Title: Bos taurus CAP2 (Adenylyl cyclase-associated protein)

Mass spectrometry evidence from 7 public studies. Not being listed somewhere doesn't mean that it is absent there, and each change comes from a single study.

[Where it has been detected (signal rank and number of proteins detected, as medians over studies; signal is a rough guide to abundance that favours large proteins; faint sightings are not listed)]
cerebral cortex: no. 190 of 1200 (1 study)
skeletal muscle: no. 310 of 940 (1 study)
longissimus thoracis muscle: no. 260 of 600 (1 study)
arcuate nucleus: no. 900 of 4300 (1 study)
myoblasts: no. 1900 of 4800 (1 study)
anterior pituitary: no. 2200 of 3800 (1 study)

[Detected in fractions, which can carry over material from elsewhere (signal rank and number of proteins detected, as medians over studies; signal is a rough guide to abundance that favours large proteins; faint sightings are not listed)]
lens cortex, insoluble fraction: no. 180 of 1200 (1 study)
lens cortex, soluble fraction: no. 180 of 710 (1 study)

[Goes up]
primary bovine myoblast lines derived from skeletal muscle and expanded in culture | conventional differentiation medium vs undifferentiated myoblasts in myoblast medium | 2.3x (n=2)

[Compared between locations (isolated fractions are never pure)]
insoluble fraction of lens cortex fiber cells from bovine lenses | outer cortex region 1 vs outer cortex region 2 | 1.8x higher (n=4)
insoluble fraction of lens cortex fiber cells from bovine lenses | outer cortex region 2 vs inner cortex | 2x higher (n=4)